Protein composition of the 3-week-old wild-type mouse lens [1-295 of 2955]

Whole lenses from 3-week-old wild-type C57BL/6 mice were pooled and profiled by isobaric-tag proteomics. Crystallins, the densely packed soluble proteins of lens fibre cells, accumulate steeply during the first postnatal weeks as fibre cells mature.

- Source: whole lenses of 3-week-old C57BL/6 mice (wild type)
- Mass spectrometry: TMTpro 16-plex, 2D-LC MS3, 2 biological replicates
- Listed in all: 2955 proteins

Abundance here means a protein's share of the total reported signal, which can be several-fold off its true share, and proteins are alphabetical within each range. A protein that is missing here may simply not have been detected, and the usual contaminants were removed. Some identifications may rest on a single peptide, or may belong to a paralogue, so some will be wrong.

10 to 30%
gene,protein_id,protein_name
Cryaa,P24622,Alpha-crystallin A chain

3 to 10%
gene,accession,name
Cryab,P23927,Alpha-crystallin B chain
Cryba1,P02525,Beta-crystallin A1
Crybb1,Q9WVJ5,Beta-crystallin B1
Crybb2,P62696,Beta-crystallin B2
Crybb3,Q9JJU9,Beta-crystallin B3
Cryga,P04345,Gamma-crystallin A
Crygb,P04344,Gamma-crystallin B
Crygc,Q61597,Gamma-crystallin C

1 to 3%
symbol,accession,description
Cryba2,Q9JJV1,Beta-crystallin A2
Cryba4,Q9JJV0,Beta-crystallin A4
Crygd,P04342,Gamma-crystallin D
Cryge,Q03740,Gamma-crystallin E
Crygs,O35486,Gamma-crystallin S

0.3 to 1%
symbol,accession,protein
Bfsp1,A2AMT1,Filensin
Bfsp2,Q6NVD9,Phakinin
Crygn,Q8VHL5,Gamma-crystallin N
Eef1a1,P10126,Elongation factor 1-alpha 1
Fabp5,Q05816,Fatty acid-binding protein 5

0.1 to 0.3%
gene_name,accession,description
Actb,P60710,"Actin, cytoplasmic 1"
Dync1h1,Q9JHU4,Cytoplasmic dynein 1 heavy chain 1
Eef2,P58252,Elongation factor 2
Eno1,P17182,Alpha-enolase
Gapdh,P16858,Glyceraldehyde-3-phosphate dehydrogenase
Gsn,P13020,Gelsolin
Hspa8,P63017,Heat shock cognate 71 kDa protein
Hspb1,P14602,Heat shock protein beta-1
Ipo5,Q8BKC5,Importin-5
Nono,Q99K48,Non-POU domain-containing octamer-binding protein
Pkm,P52480,Pyruvate kinase PKM
Plec,Q9QXS1,Plectin
Ppia,P17742,Peptidyl-prolyl cis-trans isomerase A
Sptan1,P16546,"Spectrin alpha chain, non-erythrocytic 1"
Sptbn1,Q62261,"Spectrin beta chain, non-erythrocytic 1"
Tuba1a,P68369,Tubulin alpha-1A chain
Vim,P20152,Vimentin

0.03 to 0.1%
symbol,accession,description
Acta2,P62737,"Actin, aortic smooth muscle"
Ahnak,E9Q616,AHNAK nucleoprotein (desmoyokin)
Aldh1a1,P24549,Aldehyde dehydrogenase 1A1
Aldoa,P05064,Fructose-bisphosphate aldolase A
Aldoc,P05063,Fructose-bisphosphate aldolase C
Ank2,Q8C8R3,Ankyrin-2
Anxa1,P10107,Annexin A1
Ass1,P16460,Argininosuccinate synthase
Capn3,Q64691,Calpain-3
Caprin2,Q05A80,Caprin-2
Cct2,P80314,T-complex protein 1 subunit beta
Cct6a,P80317,T-complex protein 1 subunit zeta
Cct8,P42932,T-complex protein 1 subunit theta
Cltc,Q68FD5,Clathrin heavy chain 1
Cotl1,Q9CQI6,Coactosin-like protein
Ctnna2,Q61301,Catenin alpha-2
Dbnl,Q62418,Drebrin-like protein
Dstn,Q9R0P5,Destrin
Eef1g,Q9D8N0,Elongation factor 1-gamma
Eif3a,P23116,Eukaryotic translation initiation factor 3 subunit A
Eif4a1,P60843,Eukaryotic initiation factor 4A-I
Eif5a,P63242,Eukaryotic translation initiation factor 5A-1
Eno3,P21550,Beta-enolase
Ezr,P26040,Ezrin
Fasn,P19096,Fatty acid synthase
Gdi2,Q61598,Rab GDP dissociation inhibitor beta
Gja8,P28236,Gap junction alpha-8 protein
Grifin,Q9D1U0,Grifin
Gss,P51855,Glutathione synthetase
Gstp1,P19157,Glutathione S-transferase P 1
Hsp90aa1,P07901,Heat shock protein HSP 90-alpha
Hsp90ab1,P11499,Heat shock protein HSP 90-beta
Kpnb1,P70168,Importin subunit beta-1
Ldha,P06151,L-lactate dehydrogenase A chain
Lgsn,Q8CIX8,Lengsin
Lim2,P56563,Lens fiber membrane intrinsic protein
Mip,P51180,Lens fiber major intrinsic protein
Myh9,Q8VDD5,Myosin-9
Nap1l1,P28656,Nucleosome assembly protein 1-like 1
Nap1l4,Q78ZA7,Nucleosome assembly protein 1-like 4
Ndrg1,Q62433,Protein NDRG1
Npl,Q9DCJ9,N-acetylneuraminate lyase
Paics,Q9DCL9,Bifunctional phosphoribosylaminoimidazole carboxylase/phosphoribosylaminoimidazole succinocarboxamide synthetase
Park7,Q99LX0,Parkinson disease protein 7 homolog
Pfn1,P62962,Profilin-1
Pgam2,O70250,Phosphoglycerate mutase 2
Pgk1,P09411,Phosphoglycerate kinase 1
Ppp2r1a,Q76MZ3,Serine/threonine-protein phosphatase 2A 65 kDa regulatory subunit A alpha isoform
Prdx1,P35700,Peroxiredoxin-1
Pygl,Q9ET01,"Glycogen phosphorylase, liver form"
Pygm,Q9WUB3,"Glycogen phosphorylase, muscle form"
Rack1,P68040,Small ribosomal subunit protein RACK1
Rpl10a,P53026,Large ribosomal subunit protein uL1
Rpl17,Q9CPR4,Large ribosomal subunit protein uL22
Rpl6,P47911,Large ribosomal subunit protein eL6
Rps2,P25444,Small ribosomal subunit protein uS5
Rps23,P62267,Small ribosomal subunit protein uS12
Rps27a,P62983,Ubiquitin-ribosomal protein eS31 fusion protein
Rps7,P62082,Small ribosomal subunit protein eS7
Sptb,P15508,"Spectrin beta chain, erythrocytic"
Sptbn2,Q68FG2,Spectrin beta chain
Tcp1,P11983,T-complex protein 1 subunit alpha
Tdrd7,Q8K1H1,Tudor domain-containing protein 7
Tkt,P40142,Transketolase
Uba1,Q02053,Ubiquitin-like modifier-activating enzyme 1
Ube2o,Q6ZPJ3,(E3-independent) E2 ubiquitin-conjugating enzyme UBE2O
Uchl1,Q9R0P9,Ubiquitin carboxyl-terminal hydrolase isozyme L1
Vcp,Q01853,Transitional endoplasmic reticulum ATPase
Wdr1,O88342,WD repeat-containing protein 1
Ywhae,P62259,14-3-3 protein epsilon

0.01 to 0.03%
symbol,accession,protein
Actn1,Q7TPR4,Alpha-actinin-1
Actn4,P57780,Alpha-actinin-4
Add2,Q9QYB8,Beta-adducin
Adh5,P28474,Alcohol dehydrogenase class-3
Akr1b1,P45376,Aldo-keto reductase family 1 member B1
Aldh1a7,O35945,"Aldehyde dehydrogenase, cytosolic 1"
Aldh7a1,Q9DBF1,Alpha-aminoadipic semialdehyde dehydrogenase
Anxa2,P07356,Annexin A2
Anxa6,P14824,Annexin A6
Ap2a1,P17426,AP-2 complex subunit alpha-1
Arvcf,P98203,Splicing regulator ARVCF
Atp5f1a,Q03265,"ATP synthase F(1) complex subunit alpha, mitochondrial"
Atp5f1b,P56480,"ATP synthase F(1) complex catalytic subunit beta, mitochondrial"
Basp1,Q91XV3,Brain acid soluble protein 1
Blmh,Q8R016,Bleomycin hydrolase
Bpnt1,Q9Z0S1,"3'(2'),5'-bisphosphate nucleotidase 1"
Calr,P14211,Calreticulin
Cand1,Q6ZQ38,Cullin-associated NEDD8-dissociated protein 1
Canx,P35564,Calnexin
Cap1,P40124,Adenylyl cyclase-associated protein 1
Carhsp1,Q9CR86,Calcium-regulated heat stable protein 1
Cars1,Q9ER72,"Cysteine--tRNA ligase, cytoplasmic"
Cct3,P80318,T-complex protein 1 subunit gamma
Cct4,P80315,T-complex protein 1 subunit delta
Cct5,P80316,T-complex protein 1 subunit epsilon
Cct7,P80313,T-complex protein 1 subunit eta
Cfl1,P18760,Cofilin-1
Ckb,Q04447,Creatine kinase B-type
Copa,Q8CIE6,Coatomer subunit alpha
Cops2,P61202,COP9 signalosome complex subunit 2
Cops4,O88544,COP9 signalosome complex subunit 4
Ctnna1,P26231,Catenin alpha-1
Ctnnb1,Q02248,Catenin beta-1
Dars1,Q922B2,"Aspartate--tRNA ligase, cytoplasmic"
Dbi,P31786,Acyl-CoA-binding protein
Dctn1,O08788,Dynactin subunit 1
Ddb1,Q3U1J4,DNA damage-binding protein 1
Dpysl2,O08553,Dihydropyrimidinase-related protein 2
Eef1b,O70251,Elongation factor 1-beta
Eef1d,P57776,Elongation factor 1-delta
Eif2s1,Q6ZWX6,Eukaryotic translation initiation factor 2 subunit 1
Eif2s3x,Q9Z0N1,"Eukaryotic translation initiation factor 2 subunit 3, X-linked"
Eif3b,Q8JZQ9,Eukaryotic translation initiation factor 3 subunit B
Eif3c,Q8R1B4,Eukaryotic translation initiation factor 3 subunit C
Eif3e,P60229,Eukaryotic translation initiation factor 3 subunit E
Eif3j1,Q3UGC7,Eukaryotic translation initiation factor 3 subunit J-A
Eif3l,Q8QZY1,Eukaryotic translation initiation factor 3 subunit L
Eif4a2,P10630,Eukaryotic initiation factor 4A-II
Eif5,P59325,Eukaryotic translation initiation factor 5
Eif5b,Q05D44,Eukaryotic translation initiation factor 5B
Eml2,Q7TNG5,Echinoderm microtubule-associated protein-like 2
Epb41,P48193,Protein 4.1
Epb41l2,O70318,Band 4.1-like protein 2
Eprs1,Q8CGC7,Bifunctional glutamate/proline--tRNA ligase
Esd,Q9R0P3,S-formylglutathione hydrolase
Etf1,Q8BWY3,Eukaryotic peptide chain release factor subunit 1
Flna,Q8BTM8,Filamin-A
Flnb,Q80X90,Filamin-B
Fn3krp,Q8K274,Ketosamine-3-kinase
Glo1,Q9CPU0,Lactoylglutathione lyase
Glod4,Q9CPV4,Glyoxalase domain-containing protein 4
Gpd1l,Q3ULJ0,Glycerol-3-phosphate dehydrogenase 1-like protein
Gpi,P06745,Glucose-6-phosphate isomerase
Gstm1,P10649,Glutathione S-transferase Mu 1
Gstm5,P48774,Glutathione S-transferase Mu 5
H4c1,P62806,Histone H4
Hmox1,P14901,Heme oxygenase 1
Hnrnpu,Q8VEK3,Heterogeneous nuclear ribonucleoprotein U
Hsp90b1,P08113,Endoplasmin
Hspa4,Q61316,Heat shock 70 kDa protein 4
Hspa5,P20029,Endoplasmic reticulum chaperone BiP
Hspa9,P38647,"Stress-70 protein, mitochondrial"
Hspd1,P63038,"60 kDa heat shock protein, mitochondrial"
Hspe1,Q64433,"10 kDa heat shock protein, mitochondrial"
Iars1,Q8BU30,"Isoleucine--tRNA ligase, cytoplasmic"
Idh1,O88844,Isocitrate dehydrogenase [NADP] cytoplasmic
Idh2,P54071,"Isocitrate dehydrogenase [NADP], mitochondrial"
Ipo7,Q9EPL8,Importin-7
Kif1a,P33173,Kinesin-like protein KIF1A
Kif5b,Q61768,Kinesin-1 heavy chain
Lars1,Q8BMJ2,"Leucine--tRNA ligase, cytoplasmic"
Lgals1,P16045,Galectin-1
Macf1,Q9QXZ0,"Microtubule-actin cross-linking factor 1, isoforms 1/2/3/4"
Map4,P27546,Microtubule-associated protein 4
Mdh1,P14152,"Malate dehydrogenase, cytoplasmic"
Mdh2,P08249,"Malate dehydrogenase, mitochondrial"
Metap1,Q8BP48,Methionine aminopeptidase 1
Mtap,Q9CQ65,S-methyl-5'-thioadenosine phosphorylase
Myh10,Q61879,Myosin-10
Myo1b,P46735,Unconventional myosin-Ib
Myo6,Q64331,Unconventional myosin-VI
Naa15,Q80UM3,"N-alpha-acetyltransferase 15, NatA auxiliary subunit"
Naca,P70670,"Nascent polypeptide-associated complex subunit alpha, muscle-specific form"
Nckap1,P28660,Nck-associated protein 1
Ncl,P09405,Nucleolin
Nedd4,P46935,E3 ubiquitin-protein ligase NEDD4
Nme1,P15532,Nucleoside diphosphate kinase A
Nme2,Q01768,Nucleoside diphosphate kinase B
Npepps,Q11011,Puromycin-sensitive aminopeptidase
Otub1,Q7TQI3,Ubiquitin thioesterase OTUB1
P4hb,P09103,Protein disulfide-isomerase
Pa2g4,P50580,Proliferation-associated protein 2G4
Pabpc1,P29341,Polyadenylate-binding protein 1
Pakap,O54931,PALM2-AKAP2 fusion protein
Pdcd6ip,Q9WU78,Programmed cell death 6-interacting protein
Pdia3,P27773,Protein disulfide-isomerase A3
Pdia4,P08003,Protein disulfide-isomerase A4
Pdia6,Q922R8,Protein disulfide-isomerase A6
Pdlim1,O70400,PDZ and LIM domain protein 1
Pebp1,P70296,Phosphatidylethanolamine-binding protein 1
Pfkl,P12382,"ATP-dependent 6-phosphofructokinase, liver type"
Pgam1,Q9DBJ1,Phosphoglycerate mutase 1
Pgd,Q9DCD0,"6-phosphogluconate dehydrogenase, decarboxylating"
Pgm1,Q9D0F9,Phosphoglucomutase-1
Pgm5,Q8BZF8,Phosphoglucomutase-like protein 5
Phgdh,Q61753,D-3-phosphoglycerate dehydrogenase
Ppa1,Q9D819,Inorganic pyrophosphatase
Ppib,P24369,Peptidyl-prolyl cis-trans isomerase B
Prdx2,Q61171,Peroxiredoxin-2
Prdx5,P99029,"Peroxiredoxin-5, mitochondrial"
Prep,Q9QUR6,Prolyl endopeptidase
Prkar1a,Q9DBC7,cAMP-dependent protein kinase type I-alpha regulatory subunit
Psat1,Q99K85,Phosphoserine aminotransferase
Psma1,Q9R1P4,Proteasome subunit alpha type-1
Psma2,P49722,Proteasome subunit alpha type-2
Psma6,Q9QUM9,Proteasome subunit alpha type-6
Psmb3,Q9R1P1,Proteasome subunit beta type-3
Psmc1,P62192,26S proteasome regulatory subunit 4
Psmc3,O88685,26S proteasome regulatory subunit 6A
Psmc4,P54775,26S proteasome regulatory subunit 6B
Psmd1,Q3TXS7,26S proteasome non-ATPase regulatory subunit 1
Psmd11,Q8BG32,26S proteasome non-ATPase regulatory subunit 11
Psmd13,Q9WVJ2,26S proteasome non-ATPase regulatory subunit 13
Psmd2,Q8VDM4,26S proteasome non-ATPase regulatory subunit 2
Rac1,P63001,Ras-related C3 botulinum toxin substrate 1
Ran,P62827,GTP-binding nuclear protein Ran
Rars1,Q9D0I9,"Arginine--tRNA ligase, cytoplasmic"
Rdx,P26043,Radixin
Rnh1,Q91VI7,Ribonuclease inhibitor
Rpl18a,P62717,Large ribosomal subunit protein eL20
Rpl23,P62830,Large ribosomal subunit protein uL14
Rpl23a,P62751,Large ribosomal subunit protein uL23
Rpl24,Q8BP67,Large ribosomal subunit protein eL24
Rpl27,P61358,Large ribosomal subunit protein eL27
Rpl3,P27659,Large ribosomal subunit protein uL3
Rpl30,P62889,Large ribosomal subunit protein eL30
Rpl31,P62900,Large ribosomal subunit protein eL31
Rpl35a,O55142,Large ribosomal subunit protein eL33
Rpl36a,P83882,Large ribosomal subunit protein eL42
Rpl4,Q9D8E6,Large ribosomal subunit protein uL4
Rpl5,P47962,Large ribosomal subunit protein uL18
Rpl7,P14148,Large ribosomal subunit protein uL30
Rpl7a,P12970,Large ribosomal subunit protein eL8
Rpl8,P62918,Large ribosomal subunit protein uL2
Rplp0,P14869,Large ribosomal subunit protein uL10
Rplp2,P99027,Large ribosomal subunit protein P2
Rps10,P63325,Small ribosomal subunit protein eS10
Rps12,P63323,Small ribosomal subunit protein eS12
Rps13,P62301,Small ribosomal subunit protein uS15
Rps15a,P62245,Small ribosomal subunit protein uS8
Rps16,P14131,Small ribosomal subunit protein uS9
Rps17,P63276,Small ribosomal subunit protein eS17
Rps19,Q9CZX8,Small ribosomal subunit protein eS19
Rps3,P62908,Small ribosomal subunit protein uS3
Rps3a,P97351,Small ribosomal subunit protein eS1
Rps4x,P62702,Small ribosomal subunit protein eS4
Rpsa,P14206,Small ribosomal subunit protein uS2
Sars1,P26638,"Serine--tRNA ligase, cytoplasmic"
Serbp1,Q9CY58,SERPINE1 mRNA-binding protein 1
Sod1,P08228,Superoxide dismutase [Cu-Zn]
Stip1,Q60864,Stress-induced-phosphoprotein 1
Synm,Q70IV5,Synemin
Taldo1,Q93092,Transaldolase
Tjp1,P39447,Tight junction protein 1
Tln1,P26039,Talin-1
Tpi1,P17751,Triosephosphate isomerase
Tppp3,Q9CRB6,Tubulin polymerization-promoting protein family member 3
Tpt1,P63028,Translationally-controlled tumor protein
Tubb2b,Q9CWF2,Tubulin beta-2B chain
Tubb5,P99024,Tubulin beta-5 chain
Ube2n,P61089,Ubiquitin-conjugating enzyme E2 N
Usp5,P56399,Ubiquitin carboxyl-terminal hydrolase 5
Usp9x,P70398,Ubiquitin carboxyl-terminal hydrolase 9X
Vwa5a,Q99KC8,von Willebrand factor A domain-containing protein 5A
Xpo1,Q6P5F9,Exportin-1
Yars1,Q91WQ3,"Tyrosine--tRNA ligase, cytoplasmic"
Ywhag,P61982,14-3-3 protein gamma
Ywhah,P68510,14-3-3 protein eta
Ywhaz,P63101,14-3-3 protein zeta/delta

Alpha-A crystallin is by far the most abundant protein, followed by a broad set of beta and gamma crystallins. Among the non-crystallin proteins, fatty acid-binding protein 5 and the lens beaded-filament proteins filensin and phakinin are the most abundant.